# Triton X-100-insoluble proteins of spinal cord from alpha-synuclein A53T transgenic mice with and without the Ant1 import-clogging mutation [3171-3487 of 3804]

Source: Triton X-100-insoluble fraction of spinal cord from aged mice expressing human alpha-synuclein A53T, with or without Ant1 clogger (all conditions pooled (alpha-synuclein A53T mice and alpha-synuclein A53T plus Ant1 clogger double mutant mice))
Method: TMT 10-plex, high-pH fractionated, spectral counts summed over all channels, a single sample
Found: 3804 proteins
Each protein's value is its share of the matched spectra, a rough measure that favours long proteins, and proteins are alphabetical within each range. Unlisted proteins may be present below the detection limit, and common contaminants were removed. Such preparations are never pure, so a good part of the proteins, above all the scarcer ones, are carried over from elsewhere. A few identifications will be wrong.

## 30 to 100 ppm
Acad11 (Acyl-CoA dehydrogenase family member 11) [Q80XL6]; Akap5 (A-kinase anchor protein 5) [D3YVF0]; Ankrd17 (Ankyrin repeat domain-containing protein 17) [Q99NH0]; Arhgap1 (Rho GTPase-activating protein 1) [Q5FWK3]; Arhgap12 (Rho GTPase-activating protein 12) [Q8C0D4]; Arrb1 (Beta-arrestin-1) [Q8BWG8]; Atg2a (Autophagy-related protein 2 homolog A) [Q6P4T0]; Atox1 (Copper transport protein ATOX1) [O08997]; Atxn2l (Ataxin-2-like protein) [Q7TQH0]; Babam2 (BRISC and BRCA1-A complex member 2) [Q8K3W0]; Bckdk (Branched-chain alpha-ketoacid dehydrogenase kinase) [O55028]; Bnip3 (BCL2/adenovirus E1B 19 kDa protein-interacting protein 3) [O55003]; Brd7 (Bromodomain-containing protein 7) [O88665]; C2cd5 (C2 domain-containing protein 5) [Q7TPS5]; Camk1 (Calcium/calmodulin-dependent protein kinase type 1) [Q91YS8]; Camsap2 (Calmodulin-regulated spectrin-associated protein 2) [Q8C1B1]; Camta1 (Calmodulin-binding transcription activator 1) [A2A891]; Carmil1 (F-actin-uncapping protein LRRC16A) [Q6EDY6]; Cc2d1a (Coiled-coil and C2 domain-containing protein 1A) [Q8K1A6]; Cd14 (Monocyte differentiation antigen CD14) [P10810]; Cdc42ep2 (Cdc42 effector protein 2) [Q8JZX9].
Cdc73 (Parafibromin) [Q8JZM7]; Cep97 (Centrosomal protein of 97 kDa) [Q9CZ62]; Ciapin1 (Anamorsin) [Q8WTY4]; Cmpk2 (UMP-CMP kinase 2, mitochondrial) [Q3U5Q7]; Cnnm2 (Metal transporter CNNM2) [Q3TWN3]; Comt (Catechol O-methyltransferase) [O88587]; Ctr9 (RNA polymerase-associated protein CTR9 homolog) [Q62018]; Dab2ip (Disabled homolog 2-interacting protein) [Q3UHC7]; Dapk1 (Death-associated protein kinase 1) [Q80YE7]; Ddc (Aromatic-L-amino-acid decarboxylase) [O88533]; Ddrgk1 (DDRGK domain-containing protein 1) [Q80WW9]; Dglucy (D-glutamate cyclase, mitochondrial) [Q8BH86]; Dhrs7 (Dehydrogenase/reductase SDR family member 7) [Q9CXR1]; Dmac2l (ATP synthase subunit s, mitochondrial) [Q9CRA7]; Dnah11 (Dynein axonemal heavy chain 11) [E9Q7N9]; Efhd1 (EF-hand domain-containing protein D1) [Q9D4J1]; Eif2b3 (Translation initiation factor eIF2B subunit gamma) [B1AUN2]; Eno3 (Beta-enolase) [P21550]; Epb41l5 (Band 4.1-like protein 5) [Q8BGS1]; Ergic1 (Endoplasmic reticulum-Golgi intermediate compartment protein 1) [Q9DC16]; Erlin1 (Erlin-1) [Q91X78].
Exoc3l4 (Exocyst complex component 3-like protein 4) [Q6DIA2]; Fabp3 (Fatty acid-binding protein, heart) [P11404]; Fahd1 (Oxaloacetate tautomerase FAHD1, mitochondrial) [Q8R0F8]; Fyttd1 (UAP56-interacting factor) [Q91Z49]; Gan (Gigaxonin) [Q8CA72]; Gcdh (Glutaryl-CoA dehydrogenase, mitochondrial) [Q60759]; Gigyf2 (GRB10-interacting GYF protein 2) [Q6Y7W8]; Gmpr2 (GMP reductase 2) [Q99L27]; Golga2 (Golgin subfamily A member 2) [Q921M4]; Gpt (Alanine aminotransferase 1) [Q8QZR5]; Grin2a (Glutamate receptor ionotropic, NMDA 2A) [P35436]; Gstk1 (Glutathione S-transferase kappa 1) [Q9DCM2]; H1f10 (H1.10 linker histone) [A0A991ENW0]; Hax1 (HCLS1-associated protein X-1) [O35387]; Hbs1l (HBS1-like protein) [Q69ZS7]; Hdac6 (Protein deacetylase HDAC6) [Q9Z2V5]; Hnrnpll (Heterogeneous nuclear ribonucleoprotein L-like) [Q921F4]; Homer3 (Homer protein homolog 3) [Q99JP6]; Hp (Haptoglobin) [Q61646]; Iqcb1 (IQ calmodulin-binding motif-containing protein 1) [Q8BP00]; Itgam (Integrin alpha-M) [P05555].
Jakmip2 (Janus kinase and microtubule interacting protein 2) [D3YXK0]; Jph3 (Junctophilin-3) [Q9ET77]; Ksr1 (Kinase suppressor of Ras 1) [Q61097]; Lamtor2 (Ragulator complex protein LAMTOR2) [Q9JHS3]; Lgals9 (Galectin-9) [O08573]; Map4k2 (Mitogen-activated protein kinase kinase kinase kinase 2) [Q61161]; Mogs (Mannosyl-oligosaccharide glucosidase) [Q80UM7]; Mrpl15 (Large ribosomal subunit protein uL15m) [Q9CPR5]; Mrpl19 (Large ribosomal subunit protein bL19m) [Q9D338]; Mrps11 (Small ribosomal subunit protein uS11m) [Q9DCA2]; Mrps12 (Small ribosomal subunit protein uS12m) [O35680]; Mrps18b (Small ribosomal subunit protein mS40) [Q99N84]; Myo9a (Unconventional myosin-IXa) [Q8C170]; Myof (Myoferlin) [Q69ZN7]; Myom2 (Myomesin-2) [Q3UQS9]; Nacc2 (Nucleus accumbens-associated protein 2) [Q9DCM7]; Ndufaf4 (NADH dehydrogenase [ubiquinone] 1 alpha subcomplex assembly factor 4) [Q9D1H6]; Nhlrc2 (NHL repeat-containing protein 2) [Q8BZW8]; Nudcd3 (NudC domain-containing protein 3) [Q8R1N4]; Nup210 (Nuclear pore membrane glycoprotein 210) [Q9QY81]; Nxf1 (Nuclear RNA export factor 1) [Q99JX7].
Pak5 (Serine/threonine-protein kinase PAK 5) [Q8C015]; Palm3 (Paralemmin-3) [A2TJV2]; Pam16 (Mitochondrial import inner membrane translocase subunit TIM16) [Q9CQV1]; Pck2 (Phosphoenolpyruvate carboxykinase [GTP], mitochondrial) [Q8BH04]; Pdpk1 (3-phosphoinositide-dependent protein kinase 1) [Q9Z2A0]; Pelo (Protein pelota homolog) [Q80X73]; Pisd (Phosphatidylserine decarboxylase proenzyme, mitochondrial) [Q8BSF4]; Plcd3 (1-phosphatidylinositol 4,5-bisphosphate phosphodiesterase delta-3) [Q8K2J0]; Plekhd1 (Pleckstrin homology domain-containing family D member 1) [B2RPU2]; Plxnb2 (Plexin-B2) [B2RXS4]; Poldip2 (Polymerase delta-interacting protein 2) [Q91VA6]; Ppm1h (Protein phosphatase 1H) [Q3UYC0]; Ppm1l (Protein phosphatase 1L) [Q8BHN0]; Ppp1cc (Serine/threonine-protein phosphatase PP1-gamma catalytic subunit) [P63087]; Prmt8 (Protein arginine N-methyltransferase 8) [Q6PAK3]; Prpsap2 (Phosphoribosyl pyrophosphate synthase-associated protein 2) [Q8R574]; Psmd9 (26S proteasome non-ATPase regulatory subunit 9) [Q9CR00]; Ptpn23 (Tyrosine-protein phosphatase non-receptor type 23) [Q6PB44]; Pwp1 (Periodic tryptophan protein 1 homolog) [Q99LL5]; Q6PIU9 (Uncharacterized protein FLJ45252 homolog); Qars1 (Glutamine--tRNA ligase) [Q8BML9].
Rab13 (Ras-related protein Rab-13) [Q9DD03]; Rab2b (Ras-related protein Rab-2B) [P59279]; Rab4a (Ras-related protein Rab-4A) [P56371]; Ralgapa1 (Ral GTPase-activating protein subunit alpha-1) [Q6GYP7]; Rdh14 (Retinol dehydrogenase 14) [Q9ERI6]; Rictor (Rapamycin-insensitive companion of mTOR) [Q6QI06]; Rilpl1 (RILP-like protein 1) [Q9JJC6]; Rimbp2 (RIMS-binding protein 2) [Q80U40]; Rsf1 (Remodeling and spacing factor 1) [E9PWW9]; S100a4 (Protein S100-A4) [P07091]; S1pr5 (Sphingosine 1-phosphate receptor 5) [Q91X56]; Sart1 (U4/U6.U5 tri-snRNP-associated protein 1) [Q9Z315]; Scn2a (Sodium channel protein type 2 subunit alpha) [B1AWN6]; Sec11c (Signal peptidase complex catalytic subunit SEC11C) [Q9D8V7]; Sec14l2 (SEC14-like protein 2) [Q99J08]; Sec62 (Translocation protein SEC62) [Q8BU14]; Sestd1 (SEC14 domain and spectrin repeat-containing protein 1) [Q80UK0]; Sfxn1 (Sideroflexin-1) [Q99JR1]; Sh3pxd2b (SH3 and PX domain-containing protein 2B) [A2AAY5]; Shoc2 (Leucine-rich repeat protein SHOC-2) [O88520]; Slc12a4 (Solute carrier family 12 member 4) [Q9JIS8].
Slc39a12 (Zinc transporter ZIP12) [Q5FWH7]; Smap1 (Stromal membrane-associated protein 1) [Q91VZ6]; Smap2 (Stromal membrane-associated protein 2) [Q7TN29]; Sorcs2 (VPS10 domain-containing receptor SorCS2) [Q9EPR5]; Sos1 (Son of sevenless homolog 1) [Q62245]; Sphkap (A-kinase anchor protein SPHKAP) [Q6NSW3]; Stmn4 (Stathmin-4) [P63042]; Svil (Supervillin) [Q8K4L3]; Syt6 (Synaptotagmin-6) [Q9R0N8]; Taok3 (Serine/threonine-protein kinase TAO3) [Q8BYC6]; Thyn1 (Thymocyte nuclear protein 1) [Q91YJ3]; Tmem126a (Transmembrane protein 126A) [Q9D8Y1]; Tmem143 (Transmembrane protein 143) [Q8VD26]; Tnik (Traf2 and NCK-interacting protein kinase) [P83510]; Tp53bp2 (Apoptosis-stimulating of p53 protein 2) [Q8CG79]; Trappc6b (Trafficking protein particle complex subunit 6B) [Q9D289]; Tubgcp2 (Gamma-tubulin complex component 2) [Q921G8]; Txndc12 (Thioredoxin domain-containing protein 12) [Q9CQU0]; Usp20 (Ubiquitin carboxyl-terminal hydrolase 20) [Q8C6M1]; Virma (Protein virilizer homolog) [A2AIV2]; Vma22 (Vacuolar ATPase assembly protein VMA22) [Q8VE99].
Vps36 (Vacuolar protein-sorting-associated protein 36) [Q91XD6]; Wdfy1 (WD repeat and FYVE domain-containing protein 1) [E9Q4P1]; Wdr19 (WD repeat-containing protein 19) [Q3UGF1]; Wdr91 (WD repeat-containing protein 91) [Q7TMQ7]; Wipi2 (WD repeat domain phosphoinositide-interacting protein 2) [Q80W47]; Wwp2 (NEDD4-like E3 ubiquitin-protein ligase WWP2) [Q9DBH0]; Xpo7 (Exportin-7) [Q9EPK7]; Yes1 (Tyrosine-protein kinase Yes) [Q04736]; Zc3h14 (Zinc finger CCCH domain-containing protein 14) [Q8BJ05]; Zc3hav1 (Zinc finger CCCH-type antiviral protein 1) [Q3UPF5]; Znfx1 (NFX1-type zinc finger-containing protein 1) [Q8R151].

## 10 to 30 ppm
Abca1 (Phospholipid-transporting ATPase ABCA1) [P41233]; Ak2 (Adenylate kinase 2, mitochondrial) [Q9WTP6]; Ak4 (Adenylate kinase 4, mitochondrial) [Q9WUR9]; Ak5 (Adenylate kinase isoenzyme 5) [Q920P5]; Akna (Microtubule organization protein AKNA) [Q80VW7]; Aldh4a1 (Delta-1-pyrroline-5-carboxylate dehydrogenase, mitochondrial) [Q8CHT0]; Ap3s1 (AP-3 complex subunit sigma-1) [Q9DCR2]; Apoa2 (Apolipoprotein A-II) [P09813]; Arfip2 (Arfaptin-2) [Q8K221]; Arih1 (E3 ubiquitin-protein ligase ARIH1) [Q9Z1K5]; Arl2bp (ADP-ribosylation factor-like protein 2-binding protein) [Q9D385]; Arl8b (ADP-ribosylation factor-like protein 8B) [Q9CQW2]; Armc8 (Armadillo repeat-containing protein 8) [Q9DBR3]; Atg16l1 (Autophagy-related protein 16-1) [Q8C0J2]; Atrn (Attractin) [Q9WU60]; AW551984 (von Willebrand factor A domain-containing protein 5A) [Q8C1D4]; Baiap3 (BAI1-associated protein 3) [Q80TT2]; Bbox1 (Gamma-butyrobetaine dioxygenase) [Q924Y0]; Bola3 (BolA-like protein 3) [Q8CEI1]; Brcc3 (Lys-63-specific deubiquitinase BRCC36) [P46737]; Brd2 (Bromodomain-containing protein 2) [Q7JJ13]; Carm1 (Histone-arginine methyltransferase CARM1) [Q9WVG6]; Cav2 (Caveolin-2) [Q9WVC3]; Ccs (Copper chaperone for superoxide dismutase) [Q9WU84]; Cd44 (CD44 antigen) [P15379].
Cdipt (CDP-diacylglycerol--inositol 3-phosphatidyltransferase) [Q8VDP6]; Cfap20 (Cilia- and flagella-associated protein 20) [Q8BTU1]; Chchd7 (Coiled-coil-helix-coiled-coil-helix domain-containing protein 7) [Q8K2Q5]; Chga (Chromogranin-A) [P26339]; Clptm1 (Putative lipid scramblase CLPTM1) [Q8VBZ3]; Cpeb4 (Cytoplasmic polyadenylation element-binding protein 4) [Q7TN98]; Ctsl (Procathepsin L) [P06797]; Ctsz (Cathepsin Z) [Q9WUU7]; Cyp46a1 (Cholesterol 24-hydroxylase) [Q9WVK8]; Cyth1 (Cytohesin-1) [Q9QX11]; Cyth2 (Cytohesin-2) [P63034]; Dazap1 (DAZ-associated protein 1) [Q9JII5]; Dcxr (L-xylulose reductase) [Q91X52]; Dnah6 (Dynein, axonemal, heavy chain 6) [E9Q0B6]; Doc2a (Double C2-like domain-containing protein alpha) [Q7TNF0]; Ecsit (Evolutionarily conserved signaling intermediate in Toll pathway, mitochondrial) [Q9QZH6]; Eef2k (Eukaryotic elongation factor 2 kinase) [O08796]; Eif4e2 (Eukaryotic translation initiation factor 4E type 2) [Q8BMB3]; Enpp2 (Autotaxin) [Q9R1E6]; Erg28 (Ergosterol biosynthetic protein 28 homolog) [Q9ERY9]; Evi5 (Ecotropic viral integration site 5 protein) [P97366]; Fam171a2 (Protein FAM171A2) [A2A699]; Fbxo3 (F-box only protein 3) [Q9DC63]; Fbxo45 (F-box/SPRY domain-containing protein 1) [Q8K3B1]; Fcrl2 (Fc receptor-like S, scavenger receptor) [Q91YK7].
Fgf2 (Fibroblast growth factor 2) [P15655]; Fibp (Acidic fibroblast growth factor intracellular-binding protein) [Q9JI19]; Gab2 (GRB2-associated-binding protein 2) [Q9Z1S8]; Galk1 (Galactokinase) [Q9R0N0]; Gda (Guanine deaminase) [Q9R111]; Gm19935 (Predicted gene, 19935) [A0A1B0GSF9]; Grcc10 (Protein C10) [O35127]; Grem2 (Gremlin-2) [O88273]; Gsdme (Gasdermin-E) [Q9Z2D3]; Hdac1 (Histone deacetylase 1) [O09106]; Ift172 (Intraflagellar transport protein 172 homolog) [Q6VH22]; Iigp1 (Interferon-inducible GTPase 1) [Q9QZ85]; Kcnb1 (Potassium voltage-gated channel subfamily B member 1) [Q03717]; Kcnip3 (Calsenilin) [Q9QXT8]; Lamp2 (Lysosome-associated membrane glycoprotein 2) [P17047]; Lamtor5 (Ragulator complex protein LAMTOR5) [Q9D1L9]; Lgalsl (Galectin-related protein) [Q8VED9]; Lin7b (Protein lin-7 homolog B) [O88951]; Lsm14a (Protein LSM14 homolog A) [Q8K2F8]; Lsm4 (U6 snRNA-associated Sm-like protein LSm4) [Q9QXA5]; Lztfl1 (Leucine zipper transcription factor-like protein 1) [Q9JHQ5]; Macrod1 (ADP-ribose glycohydrolase MACROD1) [Q922B1]; Mad1l1 (Mitotic spindle assembly checkpoint protein MAD1) [Q9WTX8]; Manf (Mesencephalic astrocyte-derived neurotrophic factor) [Q9CXI5]; Matn4 (Matrilin-4) [O89029].
Mcat (Malonyl-CoA-acyl carrier protein transacylase, mitochondrial) [Q8R3F5]; Mdk (Midkine) [P12025]; Mettl26 (Methyltransferase-like 26) [Q9DCS2]; Mien1 (Migration and invasion enhancer 1) [Q9CQ86]; Mindy2 (Ubiquitin carboxyl-terminal hydrolase MINDY-2) [Q6PDI6]; Mpdu1 (Mannose-P-dolichol utilization defect 1 protein) [Q9R0Q9]; Mt-Cyb (Cytochrome b) [P00158]; Mt2 (Metallothionein-2) [P02798]; Mtfp1 (Mitochondrial fission process protein 1) [Q9CRB8]; Mvk (Mevalonate kinase) [Q9R008]; Ndufaf3 (NADH dehydrogenase [ubiquinone] 1 alpha subcomplex assembly factor 3) [Q9JKL4]; Neu4 (Sialidase-4) [Q8BZL1]; Nipsnap3b (Protein NipSnap homolog 3B) [Q9CQE1]; Nit1 (Deaminated glutathione amidase) [Q8VDK1]; Nlgn3 (Neuroligin-3) [Q8BYM5]; Nme3 (Nucleoside diphosphate kinase 3) [Q9WV85]; Nova2 (RNA-binding protein Nova-2) [A0A1W2P872]; Ntng1 (Netrin-G1) [Q8R4G0]; Ociad2 (OCIA domain-containing protein 2) [Q9D8W7]; Pag1 (Phosphoprotein associated with glycosphingolipid-enriched microdomains 1) [Q3U1F9]; Pcdh10 (MKIAA1400 protein) [Q80TE2]; Pcdh9 (Protocadherin 9) [F8VPK8]; Pcnt (Pericentrin) [P48725]; Pcsk6 (Proprotein convertase subtilisin/kexin type 6) [F6XJP7]; Pex19 (Peroxisomal biogenesis factor 19) [Q8VCI5].
Pfdn5 (Prefoldin subunit 5) [Q9WU28]; Pkn2 (Serine/threonine-protein kinase N2) [Q8BWW9]; Pnpo (Pyridoxine-5'-phosphate oxidase) [Q91XF0]; Polr2e (DNA-directed RNA polymerases I, II, and III subunit RPABC1) [Q80UW8]; Polr2h (DNA-directed RNA polymerases I, II, and III subunit RPABC3) [Q923G2]; Ppfia1 (Liprin-alpha 1) [B8QI33]; Ppp2r5b (Serine/threonine-protein phosphatase 2A 56 kDa regulatory subunit beta isoform) [Q6PD28]; Rab22a (Ras-related protein Rab-22A) [P35285]; Rac2 (Ras-related C3 botulinum toxin substrate 2) [Q05144]; Rbck1 (RanBP-type and C3HC4-type zinc finger-containing protein 1) [Q9WUB0]; Rbm5 (RNA-binding protein 5) [Q91YE7]; Rbsn (Rabenosyn-5) [Q80Y56]; Rdh13 (Retinol dehydrogenase 13) [Q8CEE7]; Ring1 (E3 ubiquitin-protein ligase RING1) [O35730]; Rint1 (RAD50-interacting protein 1) [Q8BZ36]; Rnase4 (Ribonuclease 4) [Q9JJH1]; Rnf126 (E3 ubiquitin-protein ligase RNF126) [Q91YL2]; Rnmt (mRNA cap guanine-N(7) methyltransferase) [Q9D0L8]; Rpl37 (Large ribosomal subunit protein eL37) [Q9D823]; Rspry1 (RING finger and SPRY domain-containing protein 1) [Q8BVR6]; Rtn4ip1 (NAD(P)H oxidoreductase RTN4IP1, mitochondrial) [Q924D0]; S1pr1 (Sphingosine 1-phosphate receptor 1) [O08530]; Samd8 (Sphingomyelin synthase-related protein 1) [Q9DA37]; Scamp3 (Secretory carrier-associated membrane protein 3) [O35609]; Sec24b (SEC24 homolog B, COPII coat complex component) [Q80ZX0].
Sf3b4 (Splicing factor 3B subunit 4) [Q8QZY9]; Slc12a9 (Solute carrier family 12 member 9) [Q99MR3]; Slco3a1 (Solute carrier organic anion transporter family member 3A1) [Q8R3L5]; Smarcb1 (SWI/SNF-related matrix-associated actin-dependent regulator of chromatin subfamily B member 1) [Q9Z0H3]; Smarce1 (SWI/SNF-related matrix-associated actin-dependent regulator of chromatin subfamily E member 1) [O54941]; Snrnp35 (U11/U12 small nuclear ribonucleoprotein 35 kDa protein) [Q9D384]; Srsf12 (Serine/arginine-rich splicing factor 12) [Q8C8K3]; Stag1 (Cohesin subunit SA-1) [Q9D3E6]; Stard10 (START domain-containing protein 10) [Q9JMD3]; Sub1 (Activated RNA polymerase II transcriptional coactivator p15) [P11031]; Surf1 (Surfeit locus protein 1) [P09925]; Taco1 (Translational activator of cytochrome c oxidase 1) [Q8K0Z7]; Tbl2 (Transducin beta-like protein 2) [Q9R099]; Tfip11 (Tuftelin-interacting protein 11) [Q9ERA6]; Timm17b (Mitochondrial import inner membrane translocase subunit Tim17-B) [Q9Z0V7]; Tmbim1 (Protein lifeguard 3) [Q8BJZ3]; Tmem178b (Transmembrane protein 178B) [A0A5F8MQ13]; Tmem181a (Transmembrane protein 181A) [A0A338P7C9]; Tmem35a (Novel acetylcholine receptor chaperone) [Q9D328]; Tomm5 (Mitochondrial import receptor subunit TOM5 homolog) [B1AXP6]; Trpm2 (Transient receptor potential cation channel subfamily M member 2) [Q91YD4]; Tsnax (Translin-associated protein X) [Q9QZE7]; Ubl5 (Ubiquitin-like protein 5) [Q9EPV8]; Ubxn1 (UBX domain-containing protein 1) [Q922Y1]; Vkorc1 (Vitamin K epoxide reductase complex subunit 1) [Q9CRC0].
Vma21 (Vacuolar ATPase assembly integral membrane protein Vma21) [Q78T54]; Washc1 (WASH complex subunit 1) [Q8VDD8]; Washc3 (WASH complex subunit 3) [Q9CR27]; Wdr45b (WD repeat domain phosphoinositide-interacting protein 3) [Q9CR39]; Wdr46 (WD repeat-containing protein 46) [Q9Z0H1]; Wdr82 (WD repeat-containing protein 82) [Q8BFQ4]; Zc3h13 (Zinc finger CCCH domain-containing protein 13) [E9Q784]; Zc3h4 (Zinc finger CCCH domain-containing protein 4) [Q6ZPZ3]; Zw10 (Centromere/kinetochore protein zw10 homolog) [O54692].